**ZEAMMB73_Zm00001d030698 Uncharacterized protein in Zea mays [B6SIR7]**

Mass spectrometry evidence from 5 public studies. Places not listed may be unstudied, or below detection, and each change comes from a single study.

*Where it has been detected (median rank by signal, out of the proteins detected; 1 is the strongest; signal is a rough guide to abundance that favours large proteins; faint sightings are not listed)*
root (Zea mays with Herbaspirillum seropedicae): no. 720 of 1000 (1 study)
embryo: no. 1100 of 1700 (1 study)
root: no. 1900 of 3100 (2 studies, 130 to 3600)

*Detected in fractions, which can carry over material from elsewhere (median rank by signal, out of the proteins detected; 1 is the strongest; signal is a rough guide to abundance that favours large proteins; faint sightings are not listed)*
leaf, depleted of abundant proteins: no. 480 of 2100 (1 study)

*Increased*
mature embryo vs immature embryo, in mature zygotic embryos of maize Tuxpeño VS-535 vs immature zygotic embryos of maize Tuxpeño VS-535: 3.8x (n=3)
drought (10 days) vs well-watered, in inbred B73, in RuBisCO-depleted leaf extracts of maize inbred B73: 2.4x (n=3)